Adnp – Activity-dependent neuroprotector homeobox protein in Mus musculus

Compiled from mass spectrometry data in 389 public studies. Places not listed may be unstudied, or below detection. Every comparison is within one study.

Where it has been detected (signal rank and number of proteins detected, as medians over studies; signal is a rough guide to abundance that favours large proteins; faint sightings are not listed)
Th17 cells — #450 of 6000 (1 study)
embryo head — #520 of 7400 (1 study)
ML-1 cells — #520 of 7000 (1 study)
B16-F10 cells — #570 of 7400 (1 study)
MH22a cells — #670 of 6300 (1 study)
Th2 cells — #720 of 7200 (2 studies, 510 to 940)
posterior presomitic mesoderm — #760 of 7400 (1 study)
anterior presomitic mesoderm — #780 of 7500 (1 study)
cardiac outflow tract — #750 of 6200 (1 study)
somites — #820 of 7500 (1 study)
blood progenitor cells — #920 of 8300 (1 study)
colon epithelium (Mus musculus with Citrobacter rodentium) — #830 of 6300 (1 study)
femur — #880 of 6200 (1 study)
spinal cord neural stem cells — #890 of 5400 (1 study)
B16 cells — #920 of 5600 (1 study)
neocortex — #880 of 5100 (1 study)
LLC cells — #920 of 5500 (1 study)
preMegE bone marrow progenitors — #810 of 4200 (1 study)
hematopoietic stem cells — #910 of 4900 (2 studies, 710 to 1100)
preCFU-E bone marrow progenitors — #880 of 4400 (1 study)
NSC-34 cells — #1100 of 6300 (1 study)
kidney medullary cells — #870 of 4200 (1 study)
induced regulatory T cells — #830 of 3800 (1 study)
cortical neurons (Mus musculus with West Nile virus) — #950 of 4800 (1 study)
lung tumor — #920 of 4400 (1 study)
head — #1100 of 5800 (1 study)
bone marrow inflammatory monocytes — #1200 of 6700 (1 study)
γδT17 cells — #1100 of 6100 (1 study)
pelvis — #1100 of 6100 (1 study)
CGR8 cells — #1100 of 6000 (1 study)
cortical projection neurons — #560 of 1400 (1 study)
cortical neurons — #1200 of 5800 (6 studies, 630 to 1700)
pluripotent stem cells — #1400 of 7000 (1 study)
ovary — #1400 of 6900 (2 studies, 1100 to 1700)
MutuDC cells — #1300 of 6400 (1 study)
hepatoma cells — #1600 of 8600 (1 study)
inhibitory forebrain neurons — #1100 of 3800 (1 study)
fibroblasts — #1400 of 6400 (2 studies, 1000 to 1800)
forearm bone — #1400 of 6400 (1 study)
calvaria — #1200 of 4600 (1 study)
embryo — #1400 of 5700 (1 study)
mIMCD-3 cells — #1300 of 5100 (2 studies, 910 to 1700)
podocytes — #1600 of 7400 (1 study)
bone marrow pro/pre-B cells — #1200 of 4200 (1 study)
Hoxb8 progenitor cells — #1300 of 4800 (1 study)
muscle satellite cells — #970 of 2700 (1 study)
lymph node T cells — #1600 of 7000 (1 study)
neural progenitor cells — #1300 of 4600 (2 studies, 1100 to 1500)
activated B cells — #1700 of 7800 (2 studies, 1500 to 1800)
leukemia stem cells — #1500 of 6100 (2 studies, 1100 to 1900)
glomeruli — #1900 of 9700 (1 study)
KP-1 cells — #1200 of 3600 (1 study)
spleen B cells — #1500 of 5900 (2 studies)
BMA3.1A7 cells — #1500 of 5500 (1 study)
lung adenocarcinoma cells — #1500 of 5500 (1 study)
Neuro-2a cells — #1700 of 6900 (3 studies, 1000 to 2400)
Ba/F3 cells — #1500 of 5300 (2 studies)
CD4+ T cells — #1700 of 7100 (7 studies, 1200 to 2300)
forebrain excitatory neurons — #1400 of 4700 (1 study)
activated CD4+ T cells — #1400 of 4600 (2 studies)
MEF cells — #1500 of 5100 (1 study)
retinal progenitor cells — #1400 of 4700 (1 study)
neural retina — #1600 of 6200 (2 studies, 1500 to 1800)
TtT/GF cells — #930 of 2000 (1 study)
AML cells — #1600 of 5600 (1 study)
B cells — #1600 of 6000 (3 studies, 470 to 1800)
E0771 cells — #1700 of 6000 (1 study)
LM3 cells — #1600 of 5800 (1 study)
primary myoblasts — #1500 of 5000 (2 studies, 980 to 2100)
naive CD4+ T cells — #1400 of 4200 (2 studies, 1200 to 1600)
J774A.1 cells — #1700 of 5900 (1 study)
cytotoxic T cells — #1800 of 6600 (5 studies, 1700 to 2400)
retina — #1500 of 4400 (13 studies, middle half 1200 to 2200)
CD8+ T cells — #1800 of 6600 (13 studies, middle half 1700 to 2900)
muscle stem cells — #1700 of 5900 (2 studies, 1200 to 2200)
T cells — #1800 of 6100 (3 studies, 810 to 2100)
embryonic stem cells — #1600 of 5000 (24 studies, middle half 1100 to 2000)
GT1-7 cells — #1500 of 4200 (1 study)
neuroblastoma tumor — #2100 of 8200 (2 studies, 1600 to 2600)
spinal cord macrophages — #2200 of 8400 (1 study)
BV-2 cells — #1900 of 6200 (3 studies, 1200 to 4000)
naive CD8+ T cells — #1600 of 4700 (2 studies, 1600 to 1700)
cerebral microvessels — #1200 of 2300 (1 study)
small intestine — #1900 of 6000 (2 studies, 670 to 3100)
embryonic cerebral cortex — #1900 of 6200 (2 studies, 1400 to 2500)
intestinal crypts — #1600 of 4100 (1 study)
lung tumor-derived cells — #1100 of 1800 (1 study)
CLU177 cells — #1600 of 4100 (1 study)
embryonic fibroblasts — #2000 of 6400 (21 studies, middle half 1700 to 2400)
round spermatids — #2100 of 7000 (1 study)
Hoxb8-FL cells — #1300 of 2600 (1 study)
cortical astrocytes — #2100 of 6500 (1 study)
spinal cord stem cell cultures — #1800 of 4900 (1 study)
intestinal epithelial cells — #2200 of 7300 (1 study)
cortical GFP-negative cells — #1800 of 4700 (1 study)
colon epithelial cells — #2000 of 5800 (4 studies, 740 to 2800)
gastruloids — #1900 of 5000 (1 study)
T-cell blasts — #1700 of 4100 (1 study)
forebrain — #2300 of 7600 (1 study)
EpH4 cells — #1100 of 1800 (1 study)
N9 microglia — #2100 of 6300 (1 study)
lineage-negative bone marrow cells — #1700 of 4000 (1 study)
natural killer cells — #1900 of 4600 (1 study)
microglia — #2300 of 6700 (6 studies, 1200 to 3400)
activated splenocytes — #2000 of 5000 (1 study)
alveolar type 2 cells — #1800 of 3700 (1 study)
pre-B cells — #1600 of 3100 (1 study)
cancer-associated fibroblasts — #2100 of 5500 (1 study)
thymus — #2600 of 7900 (2 studies, 1900 to 3300)
KPK cells — #1800 of 3700 (1 study)
immortalized bone marrow-derived macrophages — #2100 of 5100 (3 studies, 1700 to 3100)
small cell lung cancer cells — #2300 of 5700 (1 study)
MIN6 cells — #2200 of 5600 (2 studies, 1900 to 2600)
spermatogonia — #2300 of 5900 (2 studies, 2300 to 2400)
hematopoietic progenitor cells — #2400 of 6600 (1 study)
neural stem cells — #2000 of 4000 (3 studies, 1400 to 2100)
bEnd.3 cells — #2300 of 5600 (1 study)
striatum — #2500 of 6500 (3 studies, 2200 to 2800)
tail tendon — #1500 of 2300 (1 study)
pancreatic epithelial cells — #2300 of 5400 (1 study)
olfactory bulb — #2300 of 5200 (2 studies)
RAW264.7 cells — #2300 of 5300 (3 studies, 1900 to 3400)
lung fibroblasts — #2700 of 7100 (1 study)
bone marrow monocytes — #2100 of 4100 (1 study)
Pfa1 cells — #2100 of 4100 (1 study)
mast cells — #2700 of 6600 (1 study)
Hepa 1-6 cells — #2900 of 7800 (1 study)
NIH-3T3 cells — #2400 of 5300 (6 studies, 1100 to 3200)
primary neurons — #3200 of 9200 (1 study)
dentate gyrus granule cell layer — #2100 of 3700 (1 study)
blastocyst — #2300 of 4400 (3 studies, 1900 to 3800)
skin fibroblasts — #2500 of 5400 (1 study)
glomerular endothelial cells — #2200 of 4000 (1 study)
spermatocytes — #2900 of 7000 (1 study)
hepatocytes — #2900 of 7100 (2 studies, 2500 to 3400)
glomerulus — #2500 of 5100 (4 studies, 1600 to 3200)
pancreatic cancer cells — #3000 of 7100 (1 study)
astrocytes — #2900 of 6800 (2 studies, 2300 to 3500)
pancreatic islets — #3200 of 8400 (3 studies, 2200 to 3900)
bone marrow neutrophils — #2400 of 4200 (1 study)
bone marrow-derived macrophages — #2900 of 6300 (5 studies, 1000 to 4100)
IMG microglial cells — #3200 of 7700 (2 studies, 3200 to 3300)
cerebellum — #2900 of 6300 (6 studies, 1800 to 4600)
blood myeloid cells — #2900 of 6000 (1 study)
macrophages — #2800 of 5500 (2 studies, 2700 to 2800)
kidney glomerulus — #3500 of 8800 (1 study)
mesangial cells — #2200 of 3500 (1 study)
lung — #3100 of 6600 (9 studies, middle half 3000 to 3400)
AML12 cells — #2900 of 5800 (2 studies, 1900 to 3900)
cortical cultures (Mus musculus with Human alphaherpesvirus 1) — #2400 of 4100 (1 study)
colon — #3600 of 8800 (3 studies, 2800 to 5100)
midbrain — #2800 of 5100 (1 study)
skin — #2900 of 5500 (2 studies, 1600 to 4100)
reprogrammed hepatocytes — #2400 of 3800 (1 study)
iKras PDAC cells — #2800 of 5100 (1 study)
liver endothelial cells — #2500 of 4100 (1 study)
tenocytes — #3100 of 6200 (1 study)
marginal zone B cells — #2800 of 4900 (1 study)
testis — #3500 of 7800 (4 studies, 2400 to 4400)
pancreatic cancer organoids — #2800 of 5100 (1 study)
C2C12 cells — #3100 of 6100 (2 studies, 3000 to 3100)
splenic marginal zone B cells — #2800 of 4900 (1 study)
cortical cultures — #2600 of 4200 (1 study)
spleen — #3500 of 7800 (8 studies, middle half 3000 to 4000)
hippocampal neurons — #3400 of 7300 (2 studies, 2700 to 4100)
liver sinusoidal endothelial cells — #3200 of 6500 (1 study)
paw skin — #3400 of 6900 (2 studies, 3100 to 3600)
forepaw — #2400 of 3500 (1 study)
thalamus — #3800 of 8800 (1 study)
dentate gyrus — #2800 of 4700 (1 study)
hippocampus — #3000 of 5500 (13 studies, middle half 2700 to 3400)
NCU10K cells — #2500 of 3600 (1 study)
cerebral cortex — #3400 of 6700 (4 studies, 990 to 3700)
brain — #3400 of 6600 (17 studies, middle half 3000 to 4200)
epididymal white adipose tissue — #3100 of 5500 (2 studies, 3000 to 3100)
intestinal organoids — #3000 of 5300 (2 studies, 1900 to 4200)
fetal liver HSPCs — #2600 of 3800 (1 study)
immortalized macrophages — #2900 of 4900 (1 study)
nucleus pulposus — #2800 of 4300 (1 study)
kidney — #3400 of 6400 (8 studies, middle half 3100 to 3600)
preosteoclasts — #3200 of 5600 (1 study)
dorsal root ganglion — #4000 of 8800 (2 studies, 3400 to 4700)
heart — #3300 of 5700 (4 studies, 1700 to 3900)
right atrium — #3200 of 5500 (1 study)
cortico-hippocampal neurons — #2800 of 4000 (1 study)
heart left ventricle — #3100 of 5000 (1 study)
liver — #3600 of 6800 (17 studies, middle half 3300 to 4000)
peritoneal exudate cells — #3100 of 4700 (1 study)
left atrium — #3400 of 5500 (1 study)
Paneth cells (Mus musculus with Salmonella enterica) — #3200 of 4600 (1 study)
bone marrow — #3700 of 6200 (3 studies, 1800 to 3900)
large intestine — #4100 of 7300 (1 study)
right ventricle — #3500 of 5100 (1 study)
spinal cord — #4100 of 6900 (1 study)
intestine — #4400 of 7800 (2 studies, 4000 to 4800)
pancreas — #4500 of 7900 (1 study)
stomach — #4400 of 7700 (3 studies, 3900 to 5200)
splenic red pulp macrophages — #4100 of 6400 (1 study)
brain endothelial cells — #4100 of 6400 (2 studies, 3600 to 4600)
peritoneal macrophages — #4300 of 6800 (1 study)
sciatic nerve — #4300 of 7000 (3 studies, 4100 to 4900)
hypothalamus — #4500 of 7100 (3 studies, 3400 to 4900)
distal colon — #4100 of 6000 (1 study)
cultured microglia — #4500 of 7000 (1 study)
diaphragm — #4200 of 6100 (1 study)
gonadal adipose tissue — #4300 of 6400 (1 study)
ileum — #4300 of 6100 (1 study)
adipose tissue — #4500 of 6500 (1 study)
thoracic aorta — #5100 of 7900 (1 study)

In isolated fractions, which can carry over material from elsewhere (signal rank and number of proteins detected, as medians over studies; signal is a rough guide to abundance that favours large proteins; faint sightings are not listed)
embryonic fibroblasts, chromatin gradient fraction 3 — #55 of 990 (1 study)
embryonic stem cells, mitotic chromosomes — #130 of 3100 (1 study)
forebrain excitatory neurons, nucleus — #130 of 2100 (1 study)
embryonic fibroblasts, chromatin gradient fraction 2 — #140 of 1900 (1 study)
early differentiated embryonic stem cells, chromatin — #280 of 4200 (1 study)
brain, pericentric heterochromatin — #250 of 2800 (1 study)
epiblast stem cells, chromatin — #360 of 4000 (1 study)
embryonic stem cells, chromatin — #380 of 3400 (6 studies, 250 to 470)
embryonic stem cells, nucleus — #530 of 4900 (2 studies, 140 to 920)
Neuro-2a cells, insoluble fraction — #220 of 800 (1 study)
pluripotent stem cells, chromatin — #690 of 5600 (1 study)
embryonic fibroblasts, chromatin gradient fraction 4 — #410 of 1900 (1 study)
embryonic stem cells, nuclear extract — #640 of 3800 (1 study)
brain, nucleus — #600 of 3100 (1 study)
pancreas, soluble fraction — #700 of 4000 (1 study)
pachytene/diplotene/diakinesis spermatocytes, chromatin — #500 of 2000 (1 study)
C2C12 cells, nucleus — #900 of 5800 (1 study)
liver, pericentric heterochromatin — #560 of 2100 (1 study)

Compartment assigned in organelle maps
nucleus, including nuclear pore complex — cortical neurons
nuclear pore complex/nuclear — primary neurons
nuclear chromatin — E14TG2a cells
chromatin — E14TG2a cells

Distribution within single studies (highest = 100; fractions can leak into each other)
right atrium 100, left atrium 89, right ventricle 63, left ventricle 50
kidney 100, brain 79, liver 51
brain pericentric heterochromatin 100, brain nucleus 29, liver pericentric heterochromatin 25, liver nucleus 16
microglia 100, BV-2 cells 27, cultured microglia 14
fractions of neural stem cells: nucleus 100, whole 21, cytosol 4

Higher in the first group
primary B cells from mouse lymph nodes, activated in culture | rapamycin vs no rapamycin, both with anti-IgM + anti-CD40 + IL-4 | 1.5× (n=3)
primary B cells from mouse lymph nodes | activated vs naive | 1.6× (n=3)
blastocysts from C57BL/6J female x PWK/PhJ male mice, cultured in vitro from 8-cell embryos vs full-grown oocytes of C57BL/6J female mice | blastocyst vs full-grown oocyte | quantified only in Blastocyst (n=2)
mouse embryonic stem cell-derived gastruloids | 120 h vs 0 h | 1.6× (n=3)
mouse embryonic stem cell-derived gastruloids | 72 h vs 0 h | 1.5× (n=3)
mouse embryonic stem cell-derived gastruloids | 96 h vs 0 h | 1.8× (n=3)
immortalized mouse macrophages (wild type) | LPS (6 h) vs untreated | 1.9× (n=3)
sorted male germ cells from mouse testis | zygotene vs leptotene spermatocytes | 1.9× (n=3)
sorted male germ cells from mouse testis | early pachytene vs zygotene spermatocytes | 1.5× (n=3)

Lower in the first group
brain of C57BL/6J mice | 4 weeks vs 1 week of age | 2.1× (n=9)
EpCAM+ colonic epithelial cells sorted from distal colon of C57BL/6 mice | C. rodentium-attached vs non-attached cells, wild-type infection at 6 dpi | 1.3× (n=3)
mouse embryonic fibroblasts and early iPSC colonies during reprogramming with Yamanaka factors | day 3 vs day 0 of reprogramming, CYLD-deficient | 1.6× (n=3)
neutrophils differentiated from mouse Hoxb8 cells for 4 days vs mouse Hoxb8 cell-derived progenitors, before differentiation | day 4 neutrophils vs day 0 progenitors, control cells | 11× (n=3)
mini-gut organoids grown from mouse Lgr5+ intestinal stem cells in Matrigel | differentiated enterocyte-like state (Wnt inhibition with IWP-2) vs crypt-like state (Wnt stimulation with CHIR99021) | 3.7× (n=3)
mini-gut organoids grown in Matrigel from mouse Lgr5+ intestinal stem cells | differentiated (Wnt inhibition, IWP-2) vs crypt-like (Wnt stimulation, CHIR99021) | 3.9× (n=3)
kidney of adult male C57Bl6 mice | 30% caloric restriction vs ad libitum feeding, both with vehicle | quantified only in ad libitum (n=5)
kidney of C57BL/6J mice | 4 weeks vs 1 week of age | 2.7× (n=10)
liver of C57BL/6J mice | 4 weeks vs 1 week of age | 1.7× (n=10)
cultured primary mouse mast cells | IgE and IL-4 vs untreated | 2× (n=4)
cultured primary mouse mast cells | IL-4 and IL-33 vs untreated | 1.8× (n=4)
cultured primary mouse mast cells | IgE, IL-4 and IL-33 vs untreated | 2.1× (n=4)
mouse NIH-3T3 fibroblasts | valinomycin vs vehicle | quantified only in DMSO control (n=3)
pancreatic islets of female mice | beta-cell Vps41 knockout vs floxed control | 1.7× (n=3)
primary myoblasts isolated from mouse gastrocnemius muscle and expanded in culture | ERK inhibitor (24 h) vs DMSO | 2.2× (n=3)
mouse RAW264.7 macrophage cell line | IFN-γ and LPS (24 h) vs untreated | 3× (n=3, technical repeats)

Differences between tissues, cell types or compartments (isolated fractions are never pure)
Mus musculus | brain capillary fraction vs whole brain lysate | 2.7× higher (n=4)
Mus musculus | cerebellum vs frontal cortex | 1.5× higher (n=8)
Mus musculus | dentate gyrus granule cells vs CA pyramidal cells | 3.1× higher (n=2)
heart tissue of mice | left atrium vs left ventricle | 1.7× higher (n=3)
Mus musculus | liver vs brain | 1.5× lower (n=2)
Mus musculus | liver vs brain | 1.3× lower (n=2)
Mus musculus nuclear extract | lung vs liver, ZT7 | 1.7× lower (n=3)
mouse neural stem cells | nucleus vs whole cell input | 4.8× higher (n=4)
mouse neural stem cells | nucleus vs cytosol | 23× higher (n=4)
Mus musculus | outer nuclear layer vs photoreceptor segments, in control mice | 13× higher (n=6)
heart tissue of mice | right atrium vs right ventricle | 1.5× higher (n=3)
Mus musculus T-cell blasts | TIS vs parental cell lysate | quantified only in CD4 T cells (n=3)
Mus musculus T-cell blasts | CD8+ vs CD4+ T-cell blast lysate | 2.1× lower (n=3)

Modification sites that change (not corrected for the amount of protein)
S1007 phosphorylation (Q9Z103): ULK1/ULK2 double knockout mouse embryonic fibroblasts | HBSS starvation (1 h) vs fed DMEM, in ULK1-re-expressing cells | 2.3× higher (n=5)
S408 phosphorylation (Q9Z103): 3T3-L1 adipocytes differentiated in culture from fibroblasts | BCNU and auranofin (2 h) vs untreated, both stimulated with insulin | 1.9× higher (n=4)
S408 phosphorylation (Q9Z103): 3T3-L1 adipocytes differentiated in culture from fibroblasts | insulin stimulation vs no insulin, both untreated | 2.2× higher (n=4)
S408 phosphorylation (Q9Z103): mouse 3T3-L1 adipocytes differentiated in culture | insulin (100 nM, 10 min) vs no insulin, in control cells | 6× higher (n=6)
S408 phosphorylation (Q9Z103): mouse 3T3-L1 adipocytes differentiated in culture | insulin (100 nM, 10 min) vs no insulin, in dexamethasone-treated cells | quantified only in dex insulin (n=4)
S408 phosphorylation (Q9Z103): mouse 3T3-L1 adipocytes differentiated in culture | insulin (100 nM, 10 min) vs no insulin, in MPQ-treated cells | 3.7× higher (n=4)
S408 phosphorylation (Q9Z103): mouse 3T3-L1 adipocytes differentiated in culture | chronic insulin vs untreated, both insulin-stimulated | 12× lower (n=4); this study has 3 more such comparisons
S408 phosphorylation (Q9Z103): mouse Ba/F3 pro-B cells expressing JAK2 | ruxolitinib and EPO vs EPO alone, wild-type JAK2 | 1.8× lower (n=4)
S708 phosphorylation (Q9Z103): 3T3-L1 adipocytes differentiated in culture from fibroblasts | BCNU and auranofin (2 h) vs untreated, both stimulated with insulin | 1.7× higher (n=4)
S708 phosphorylation (Q9Z103): 3T3-L1 adipocytes differentiated in culture from fibroblasts | insulin stimulation vs no insulin, both untreated | 1.7× higher (n=4)
S708 phosphorylation (Q9Z103): mouse 3T3-L1 adipocytes differentiated in culture | insulin (100 nM, 10 min) vs no insulin, in control cells | 2.1× higher (n=6)
S708 phosphorylation (Q9Z103): mouse 3T3-L1 adipocytes differentiated in culture | insulin (100 nM, 10 min) vs no insulin, in dexamethasone-treated cells | 3.7× higher (n=4)
S708 phosphorylation (Q9Z103): mouse 3T3-L1 adipocytes differentiated in culture | chronic insulin vs untreated, both insulin-stimulated | 2× lower (n=4)
S708 phosphorylation (Q9Z103): mouse 3T3-L1 adipocytes differentiated in culture | dexamethasone vs untreated, both unstimulated | 2.2× lower (n=4)
S737 phosphorylation (Q9Z103): ULK1/ULK2 double knockout mouse embryonic fibroblasts | HBSS starvation (1 h) vs fed DMEM, in ULK1-re-expressing cells | 1.8× higher (n=5)
S959 phosphorylation (Q9Z103): mouse NMuMG mammary epithelial cells stably expressing the indicated construct | Fgfr2 lacking exon 18 overexpression vs GFP | 2× lower (n=4)
S959 and/or S961 phosphorylation (Q9Z103): mouse Ba/F3 pro-B cells expressing JAK2 | JAK2 V617F vs wild-type JAK2, both untreated | 2.6× lower (n=4)
S98 phosphorylation (Q9Z103): ULK1/ULK2 double knockout mouse embryonic fibroblasts | HBSS starvation (1 h) vs fed DMEM, in ULK1-re-expressing cells | 1.7× higher (n=5)